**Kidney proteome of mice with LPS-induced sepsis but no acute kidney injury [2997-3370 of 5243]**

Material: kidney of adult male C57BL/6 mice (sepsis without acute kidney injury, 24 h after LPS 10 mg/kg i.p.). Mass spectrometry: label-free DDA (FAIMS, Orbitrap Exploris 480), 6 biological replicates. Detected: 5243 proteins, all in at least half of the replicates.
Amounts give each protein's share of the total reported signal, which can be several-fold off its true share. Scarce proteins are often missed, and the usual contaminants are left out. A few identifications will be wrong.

rank,gene,description,share (ppm)
2997,Brcc3,Lys-63-specific deubiquitinase BRCC36,17
2998,Dera,Deoxyribose-phosphate aldolase,17
2999,Arl6ip5,PRA1 family protein 3,17
3000,Commd9,COMM domain-containing protein 9,17
3001,Insr,Insulin receptor,17
3002,Ppp6r1,Serine/threonine-protein phosphatase 6 regulatory subunit 1,17
3003,Tk2,"Thymidine kinase 2, mitochondrial",17
3004,Usp2,Ubiquitin carboxyl-terminal hydrolase 2,17
3005,Mapkapk2,MAP kinase-activated protein kinase 2,17
3006,Dffa,DNA fragmentation factor subunit alpha,17
3007,Dcakd,Dephospho-CoA kinase domain-containing protein,17
3008,Rabepk,Rab9 effector protein with kelch motifs,17
3009,Prom1,Prominin-1,17
3010,Snrpa1,U2 small nuclear ribonucleoprotein A',17
3011,Tapt1,Transmembrane anterior posterior transformation protein 1,17
3012,Grb7,Growth factor receptor-bound protein 7,16
3013,Rcc2,Protein RCC2,16
3014,Trappc4,Trafficking protein particle complex subunit 4,16
3015,Ago3,Protein argonaute-3,16
3016,Icam2,Intercellular adhesion molecule 2,16
3017,Dnajb4,DnaJ homolog subfamily B member 4,16
3018,Gnai1,Guanine nucleotide-binding protein G(i) subunit alpha-1,16
3019,Psmb10,Proteasome subunit beta type-10,16
3020,Misp,Mitotic interactor and substrate of PLK1,16
3021,Inpp5a,Inositol polyphosphate-5-phosphatase A,16
3022,Smarce1,SWI/SNF-related matrix-associated actin-dependent regulator of chromatin subfamily E member 1,16
3023,Mapk9,Mitogen-activated protein kinase 9,16
3024,Dis3l2,DIS3-like exonuclease 2,16
3025,Wasf2,Actin-binding protein WASF2,16
3026,Pip5k1a,Phosphatidylinositol 4-phosphate 5-kinase type-1 alpha,16
3027,Cyp20a1,Cytochrome P450 20A1,16
3028,Cmc2,COX assembly mitochondrial protein 2 homolog,16
3029,Sfn,14-3-3 protein sigma,16
3030,Cdh2,Cadherin-2,16
3031,Phyhd1,Phytanoyl-CoA dioxygenase domain-containing protein 1,16
3032,Mrpl53,Large ribosomal subunit protein mL53,16
3033,Hdgfl2,Hepatoma-derived growth factor-related protein 2,16
3034,Vcam1,Vascular cell adhesion protein 1,16
3035,Rpl28,Large ribosomal subunit protein eL28,16
3036,Sdf2l1,Stromal cell-derived factor 2-like protein 1,16
3037,Prrc1,Protein PRRC1,16
3038,Dnajc19,Mitochondrial import inner membrane translocase subunit TIM14,16
3039,Psmg1,Proteasome assembly chaperone 1,16
3040,Stambp,STAM-binding protein,16
3041,Pak1,Serine/threonine-protein kinase PAK 1,16
3042,Cd38,ADP-ribosyl cyclase/cyclic ADP-ribose hydrolase 1,16
3043,Ppp1ca,Serine/threonine-protein phosphatase PP1-alpha catalytic subunit,16
3044,Lmbrd2,G-protein coupled receptor-associated protein LMBRD2,16
3045,Tubb2b,Tubulin beta-2B chain,16
3046,Shpk,Sedoheptulokinase,16
3047,Dbr1,Lariat debranching enzyme,16
3048,Cbx5,Chromobox protein homolog 5,16
3049,Tbc1d9b,TBC1 domain family member 9B,16
3050,Orm1,Alpha-1-acid glycoprotein 1,16
3051,Akt1,RAC-alpha serine/threonine-protein kinase,16
3052,Enah,Protein enabled homolog,16
3053,Slc25a36,Solute carrier family 25 member 36,16
3054,Magoh,Protein mago nashi homolog,16
3055,Pfdn2,Prefoldin subunit 2,16
3056,Zc3h18,Zinc finger CCCH domain-containing protein 18,16
3057,Tead1,Transcriptional enhancer factor TEF-1,16
3058,Carmil1,F-actin-uncapping protein LRRC16A,16
3059,Eml4,Echinoderm microtubule-associated protein-like 4,16
3060,Akr1c18,Aldo-keto reductase family 1 member C18,16
3061,Gmpr2,GMP reductase 2,16
3062,Srsf10,Serine/arginine-rich splicing factor 10,16
3063,Tsc1,Hamartin,16
3064,Cd200,OX-2 membrane glycoprotein,16
3065,Tollip,Toll-interacting protein,16
3066,Gipc1,PDZ domain-containing protein GIPC1,16
3067,Mrpl22,Large ribosomal subunit protein uL22m,16
3068,Strn,Striatin,16
3069,Pkn2,Serine/threonine-protein kinase N2,16
3070,Vps25,Vacuolar protein-sorting-associated protein 25,16
3071,Thyn1,Thymocyte nuclear protein 1,16
3072,Lzts3,Leucine zipper putative tumor suppressor 3,16
3073,Gnpda2,Glucosamine-6-phosphate deaminase 2,16
3074,Efhd1,EF-hand domain-containing protein D1,16
3075,Necap2,Adaptin ear-binding coat-associated protein 2,16
3076,Top1,DNA topoisomerase 1,16
3077,Apoc1,Apolipoprotein C-I,16
3078,Lgals9,Galectin-9,16
3079,Atg16l1,Autophagy-related protein 16-1,16
3080,Tmem135,Transmembrane protein 135,16
3081,Cspg4,Chondroitin sulfate proteoglycan 4,16
3082,Tex15,Testis-expressed protein 15,15
3083,Mrpl21,Large ribosomal subunit protein bL21m,15
3084,Flad1,FAD synthase,15
3085,Prkaca,cAMP-dependent protein kinase catalytic subunit alpha,15
3086,Eif6,Eukaryotic translation initiation factor 6,15
3087,Cryzl1,Quinone oxidoreductase-like protein 1,15
3088,Rock1,Rho-associated protein kinase 1,15
3089,Tmem106b,Transmembrane protein 106B,15
3090,Pds5b,Sister chromatid cohesion protein PDS5 homolog B,15
3091,Pdcd4,Programmed cell death protein 4,15
3092,Atp6ap1,V-type proton ATPase subunit S1,15
3093,Atg3,Ubiquitin-like-conjugating enzyme ATG3,15
3094,Esyt2,Extended synaptotagmin-2,15
3095,Lama1,Laminin subunit alpha-1,15
3096,Scamp3,Secretory carrier-associated membrane protein 3,15
3097,Ces2e,Pyrethroid hydrolase Ces2e,15
3098,Rbp1,Retinol-binding protein 1,15
3099,Smap1,Stromal membrane-associated protein 1,15
3100,Galnt2,Polypeptide N-acetylgalactosaminyltransferase 2,15
3101,Psme3,Proteasome activator complex subunit 3,15
3102,Mocs3,Adenylyltransferase and sulfurtransferase MOCS3,15
3103,Alcam,CD166 antigen,15
3104,Otud6b,Deubiquitinase OTUD6B,15
3105,Ralgapb,Ral GTPase-activating protein subunit beta,15
3106,Hexim1,Protein HEXIM1,15
3107,Cdc42bpg,Serine/threonine-protein kinase MRCK gamma,15
3108,Fermt1,Fermitin family homolog 1,15
3109,Dcaf11,DDB1- and CUL4-associated factor 11,15
3110,Bcat1,"Branched-chain-amino-acid aminotransferase, cytosolic",15
3111,H2ac21,Histone H2A type 2-B,15
3112,Golga5,Golgin subfamily A member 5,15
3113,Chmp3,Charged multivesicular body protein 3,15
3114,Mcfd2,Multiple coagulation factor deficiency protein 2 homolog,15
3115,Ubl5,Ubiquitin-like protein 5,15
3116,Mien1,Migration and invasion enhancer 1,15
3117,Hmgb2,High mobility group protein B2,15
3118,Dnaja4,DnaJ homolog subfamily A member 4,15
3119,Arl6,ADP-ribosylation factor-like protein 6,15
3120,Wdr45b,WD repeat domain phosphoinositide-interacting protein 3,15
3121,Lyn,Tyrosine-protein kinase Lyn,15
3122,Mtmr9,Myotubularin-related protein 9,15
3123,Acnat2,Acyl-coenzyme A amino acid N-acyltransferase 2,15
3124,Mipep,Mitochondrial intermediate peptidase,15
3125,Ifi214,Pyrin and HIN domain-containing protein 1-like,15
3126,Cldn10,Claudin-10,15
3127,Rnps1,RNA-binding protein with serine-rich domain 1,15
3128,Map3k5,Mitogen-activated protein kinase kinase kinase 5,15
3129,Slc25a46,Mitochondrial outer membrane protein SLC25A46,15
3130,Aup1,Lipid droplet-regulating VLDL assembly factor AUP1,15
3131,Arvcf,Splicing regulator ARVCF,15
3132,Csnk2a2,Casein kinase II subunit alpha',15
3133,Tex264,Testis-expressed protein 264 homolog,15
3134,Stk39,STE20/SPS1-related proline-alanine-rich protein kinase,15
3135,Rimoc1,RAB7A-interacting MON1-CCZ1 complex subunit 1,15
3136,Entpd1,Ectonucleoside triphosphate diphosphohydrolase 1,15
3137,Slc9a1,Sodium/hydrogen exchanger 1,15
3138,Mmrn2,Multimerin-2,15
3139,Nsun2,RNA cytosine C(5)-methyltransferase NSUN2,15
3140,Dnajc2,DnaJ homolog subfamily C member 2,15
3141,Ighg1,"Ig gamma-1 chain C region, membrane-bound form",15
3142,Clip2,CAP-Gly domain-containing linker protein 2,14
3143,Mrpl43,Large ribosomal subunit protein mL43,14
3144,Ripk1,Receptor-interacting serine/threonine-protein kinase 1,14
3145,Rgn,Regucalcin,14
3146,Prkab1,5'-AMP-activated protein kinase subunit beta-1,14
3147,Parl,"Presenilin-associated rhomboid-like protein, mitochondrial",14
3148,Mrps18b,Small ribosomal subunit protein mS40,14
3149,Ppfibp1,Liprin-beta-1,14
3150,Rhbg,Ammonium transporter Rh type B,14
3151,Dpys,Dihydropyrimidinase,14
3152,Pard6b,Partitioning defective 6 homolog beta,14
3153,Triobp,TRIO and F-actin-binding protein,14
3154,Dhx29,ATP-dependent RNA helicase DHX29,14
3155,Lrrk2,Leucine-rich repeat serine/threonine-protein kinase 2,14
3156,Ppp1r1b,Protein phosphatase 1 regulatory subunit 1B,14
3157,Cuta,Protein CutA,14
3158,Ugt8,2-hydroxyacylsphingosine 1-beta-galactosyltransferase,14
3159,Cd68,Macrosialin,14
3160,Eipr1,EARP and GARP complex-interacting protein 1,14
3161,Dtd2,D-aminoacyl-tRNA deacylase 2,14
3162,Polr2a,DNA-directed RNA polymerase II subunit RPB1,14
3163,Bst2,Bone marrow stromal antigen 2,14
3164,Stk3,Serine/threonine-protein kinase 3,14
3165,Mospd2,Motile sperm domain-containing protein 2,14
3166,Fndc3a,Fibronectin type-III domain-containing protein 3A,14
3167,FRRS1,Ferric-chelate reductase 1,14
3168,Ncoa5,Nuclear receptor coactivator 5,14
3169,Chkb,Choline/ethanolamine kinase,14
3170,Orm2,Alpha-1-acid glycoprotein 2,14
3171,Rp2,Protein XRP2,14
3172,Lrrfip2,Leucine-rich repeat flightless-interacting protein 2,14
3173,Arhgef28,Rho guanine nucleotide exchange factor 28,14
3174,Dpm1,Dolichol-phosphate mannosyltransferase subunit 1,14
3175,Cxadr,Coxsackievirus and adenovirus receptor homolog,14
3176,Agt,Angiotensinogen,14
3177,Sh3glb1,Endophilin-B1,14
3178,Lcn2,Neutrophil gelatinase-associated lipocalin,14
3179,Agpat1,1-acyl-sn-glycerol-3-phosphate acyltransferase alpha,14
3180,Ifit2,Interferon-induced protein with tetratricopeptide repeats 2,14
3181,Mrps16,Small ribosomal subunit protein bS16m,14
3182,Slc22a19,Solute carrier family 22 member 19,14
3183,Macroh2a2,Core histone macro-H2A.2,14
3184,Naa50,N-alpha-acetyltransferase 50,14
3185,Myo1e,Unconventional myosin-Ie,14
3186,Prkaa1,5'-AMP-activated protein kinase catalytic subunit alpha-1,14
3187,Mrpl58,Large ribosomal subunit protein mL62,14
3188,Dusp23,Dual specificity protein phosphatase 23,14
3189,Tacstd2,Tumor-associated calcium signal transducer 2,14
3190,Pip4p2,"Type 2 phosphatidylinositol 4,5-bisphosphate 4-phosphatase",14
3191,Cmtm4,CKLF-like MARVEL transmembrane domain-containing protein 4,14
3192,Ghdc,GH3 domain-containing protein,14
3193,Pef1,Peflin,14
3194,Tomm22,Mitochondrial import receptor subunit TOM22 homolog,14
3195,Ylpm1,YLP motif-containing protein 1,14
3196,Itm2b,Integral membrane protein 2B,14
3197,Ogfr,Opioid growth factor receptor,14
3198,Pex6,Peroxisomal ATPase PEX6,14
3199,Eif2b4,Translation initiation factor eIF2B subunit delta,14
3200,Nudt3,Diphosphoinositol polyphosphate phosphohydrolase 1,14
3201,Commd5,COMM domain-containing protein 5,14
3202,Dmac2l,"ATP synthase subunit s, mitochondrial",14
3203,Chil4,Chitinase-like protein 4,14
3204,Ube4b,Ubiquitin conjugation factor E4 B,14
3205,Sil1,Nucleotide exchange factor SIL1,14
3206,Creld2,Protein disulfide isomerase Creld2,14
3207,Maip1,"m-AAA protease-interacting protein 1, mitochondrial",14
3208,Vta1,Vacuolar protein sorting-associated protein VTA1 homolog,14
3209,Marchf5,E3 ubiquitin-protein ligase MARCHF5,14
3210,Lancl2,LanC-like protein 2,14
3211,Trappc6b,Trafficking protein particle complex subunit 6B,14
3212,Rabgap1l,Rab GTPase-activating protein 1-like,14
3213,Itih3,Inter-alpha-trypsin inhibitor heavy chain H3,14
3214,Timm21,Mitochondrial import inner membrane translocase subunit Tim21,14
3215,Cadm1,Cell adhesion molecule 1,14
3216,Galnt3,Polypeptide N-acetylgalactosaminyltransferase 3,14
3217,Rbks,Ribokinase,14
3218,Chmp1a,Charged multivesicular body protein 1a,14
3219,Lama4,Laminin subunit alpha-4,14
3220,Vps18,Vacuolar protein sorting-associated protein 18 homolog,14
3221,Mfge8,Lactadherin,14
3222,Slc27a1,Long-chain fatty acid transport protein 1,14
3223,Rhog,Rho-related GTP-binding protein RhoG,14
3224,Ly6c1,Lymphocyte antigen 6C1,14
3225,Sf3b6,Splicing factor 3B subunit 6,14
3226,Vps13a,Intermembrane lipid transfer protein VPS13A,14
3227,Nol3,Nucleolar protein 3,14
3228,Plscr1,Phospholipid scramblase 1,13
3229,S100a9,Protein S100-A9,13
3230,Mrpl50,Large ribosomal subunit protein mL50,13
3231,Rpl7a,Large ribosomal subunit protein eL8,13
3232,Mdp1,Magnesium-dependent phosphatase 1,13
3233,Dock8,Dedicator of cytokinesis protein 8,13
3234,Srrm1,Serine/arginine repetitive matrix protein 1,13
3235,Nedd4l,E3 ubiquitin-protein ligase NEDD4-like,13
3236,Prpsap1,Phosphoribosyl pyrophosphate synthase-associated protein 1,13
3237,Q8WUR0,Protein C19orf12 homolog,13
3238,Isg15,Ubiquitin-like protein ISG15,13
3239,Celf1,CUGBP Elav-like family member 1,13
3240,Deptor,DEP domain-containing mTOR-interacting protein,13
3241,Akt2,RAC-beta serine/threonine-protein kinase,13
3242,Cyp2s1,Cytochrome P450 2S1,13
3243,Ncoa7,Nuclear receptor coactivator 7,13
3244,Seh1l,Nucleoporin SEH1,13
3245,Mrpl4,Large ribosomal subunit protein uL4m,13
3246,Clrn3,Clarin-3,13
3247,Rab34,Ras-related protein Rab-34,13
3248,Sumo1,Small ubiquitin-related modifier 1,13
3249,Commd8,COMM domain-containing protein 8,13
3250,Dapk1,Death-associated protein kinase 1,13
3251,Svs6,Seminal vesicle secretory protein 6,13
3252,Pex1,Peroxisomal ATPase PEX1,13
3253,Ndufaf6,"NADH dehydrogenase (ubiquinone) complex I, assembly factor 6",13
3254,Retnlg,Resistin-like gamma,13
3255,Ppp2r5a,Serine/threonine-protein phosphatase 2A 56 kDa regulatory subunit alpha isoform,13
3256,Card19,Caspase recruitment domain-containing protein 19,13
3257,Col12a1,Collagen alpha-1(XII) chain,13
3258,Cox17,Cytochrome c oxidase copper chaperone,13
3259,Serpini2,Serpin I2,13
3260,Smad2,Mothers against decapentaplegic homolog 2,13
3261,Afap1,Actin filament-associated protein 1,13
3262,Czib,CXXC motif containing zinc binding protein,13
3263,Fabp7,"Fatty acid-binding protein, brain",13
3264,Mink1,Misshapen-like kinase 1,13
3265,Fetub,Fetuin-B,13
3266,Parp3,Protein mono-ADP-ribosyltransferase PARP3,13
3267,Ighv1-72,Ig heavy chain V region 1-72,13
3268,Dennd10,DENN domain-containing protein 10,13
3269,Zc3h15,Zinc finger CCCH domain-containing protein 15,13
3270,Ncbp1,Nuclear cap-binding protein subunit 1,13
3271,Nae1,NEDD8-activating enzyme E1 regulatory subunit,13
3272,Dpm3,Dolichol-phosphate mannosyltransferase subunit 3,13
3273,Saa4,Serum amyloid A-4 protein,13
3274,Golga3,Golgin subfamily A member 3,13
3275,Hebp1,Heme-binding protein 1,13
3276,Mydgf,Myeloid-derived growth factor,13
3277,Farp2,"FERM, ARHGEF and pleckstrin domain-containing protein 2",13
3278,Tax1bp3,Tax1-binding protein 3,13
3279,Sf3b5,Splicing factor 3B subunit 5,13
3280,P01638,Ig kappa chain V-V region L6,13
3281,Pigs,GPI-anchor transamidase component PIGS,13
3282,Llgl1,Lethal(2) giant larvae protein homolog 1,13
3283,Trabd,TraB domain-containing protein,13
3284,Ergic3,Endoplasmic reticulum-Golgi intermediate compartment protein 3,13
3285,Ctnnbl1,Beta-catenin-like protein 1,13
3286,Babam2,BRISC and BRCA1-A complex member 2,13
3287,Slc16a2,Monocarboxylate transporter 8,13
3288,Nfib,Nuclear factor 1 B-type,13
3289,Stk38,Serine/threonine-protein kinase 38,13
3290,Mrpl41,Large ribosomal subunit protein mL41,13
3291,Fam20b,Glycosaminoglycan xylosylkinase,13
3292,Septin4,Septin-4,13
3293,Plgrkt,Plasminogen receptor (KT),13
3294,Supt6h,Transcription elongation factor SPT6,13
3295,Chchd2,Coiled-coil-helix-coiled-coil-helix domain-containing protein 2,13
3296,Nup88,Nuclear pore complex protein Nup88,13
3297,Acap2,"Arf-GAP with coiled-coil, ANK repeat and PH domain-containing protein 2",13
3298,Bag2,BAG family molecular chaperone regulator 2,13
3299,Mtpap,"Poly(A) RNA polymerase, mitochondrial",13
3300,Cfd,Complement factor D,13
3301,Fdx2,"Ferredoxin-2, mitochondrial",13
3302,Stat6,Signal transducer and transcription activator 6,13
3303,Tap1,Antigen peptide transporter 1,12
3304,Pkn1,Serine/threonine-protein kinase N1,12
3305,Sptlc2,Serine palmitoyltransferase 2,12
3306,Kpna3,Importin subunit alpha-4,12
3307,Slc6a13,Sodium- and chloride-dependent GABA transporter 2,12
3308,Guf1,"Translation factor Guf1, mitochondrial",12
3309,Rabl6,Rab-like protein 6,12
3310,Mon2,Protein MON2 homolog,12
3311,Kpna1,Importin subunit alpha-5,12
3312,Cyp2a5,Cytochrome P450 2A5,12
3313,Ears2,"Nondiscriminating glutamyl-tRNA synthetase EARS2, mitochondrial",12
3314,Aoc3,Amine oxidase [copper-containing] 3,12
3315,Stx8,Syntaxin-8,12
3316,Hpn,Serine protease hepsin,12
3317,Endod1,Endonuclease domain-containing 1 protein,12
3318,Guca2b,Guanylate cyclase activator 2B,12
3319,Elmo3,Engulfment and cell motility protein 3,12
3320,Rpl13a,Large ribosomal subunit protein uL13,12
3321,Afm,Afamin,12
3322,Rps23,Small ribosomal subunit protein uS12,12
3323,Pfdn1,Prefoldin subunit 1,12
3324,Itpr2,"Inositol 1,4,5-trisphosphate-gated calcium channel ITPR2",12
3325,Hbb-y,Hemoglobin subunit epsilon-Y2,12
3326,Obp1a,Odorant-binding protein 1a,12
3327,Nup85,Nuclear pore complex protein Nup85,12
3328,Fbln5,Fibulin-5,12
3329,Mvd,Diphosphomevalonate decarboxylase,12
3330,Fam120c,Constitutive coactivator of PPAR-gamma-like protein 2,12
3331,Sltm,SAFB-like transcription modulator,12
3332,Fut8,"Alpha-(1,6)-fucosyltransferase",12
3333,Gtpbp1,GTP-binding protein 1,12
3334,Kl,Klotho,12
3335,Fuca2,Plasma alpha-L-fucosidase,12
3336,Nek7,Serine/threonine-protein kinase Nek7,12
3337,Lmf1,Lipase maturation factor 1,12
3338,Tbc1d4,TBC1 domain family member 4,12
3339,Bag1,BAG family molecular chaperone regulator 1,12
3340,Fmnl1,Formin-like protein 1,12
3341,Chchd1,Small ribosomal subunit protein mS37,12
3342,Ppp6c,Serine/threonine-protein phosphatase 6 catalytic subunit,12
3343,Pdlim1,PDZ and LIM domain protein 1,12
3344,Fuca1,Tissue alpha-L-fucosidase,12
3345,Mrpl10,Large ribosomal subunit protein uL10m,12
3346,Cds2,Phosphatidate cytidylyltransferase 2,12
3347,Rap2a,Ras-related protein Rap-2a,12
3348,Sec11a,Signal peptidase complex catalytic subunit SEC11A,12
3349,Csk,Tyrosine-protein kinase CSK,12
3350,Swap70,Switch-associated protein 70,12
3351,Lrrc8a,Volume-regulated anion channel subunit LRRC8A,12
3352,Gtf2b,Transcription initiation factor IIB,12
3353,Parp1,Poly [ADP-ribose] polymerase 1,12
3354,Gng2,Guanine nucleotide-binding protein G(I)/G(S)/G(O) subunit gamma-2,12
3355,Pisd,"Phosphatidylserine decarboxylase proenzyme, mitochondrial",12
3356,Cul4a,Cullin-4A,12
3357,Smarcb1,SWI/SNF-related matrix-associated actin-dependent regulator of chromatin subfamily B member 1,12
3358,Ppp1r8,Nuclear inhibitor of protein phosphatase 1,12
3359,Fam13a,Protein FAM13A,12
3360,Mmgt1,ER membrane protein complex subunit 5,12
3361,Gyg1,Glycogenin-1,12
3362,Lnpk,Endoplasmic reticulum junction formation protein lunapark,12
3363,Pon2,Serum paraoxonase/arylesterase 2,12
3364,Ptcd2,"Pentatricopeptide repeat-containing protein 2, mitochondrial",12
3365,Mttp,Microsomal triglyceride transfer protein large subunit,12
3366,Wipi2,WD repeat domain phosphoinositide-interacting protein 2,12
3367,Spryd7,SPRY domain-containing protein 7,12
3368,Cdc73,Parafibromin,12
3369,Tram1,Translocating chain-associated membrane protein 1,12
3370,Ptprd,Receptor-type tyrosine-protein phosphatase delta,12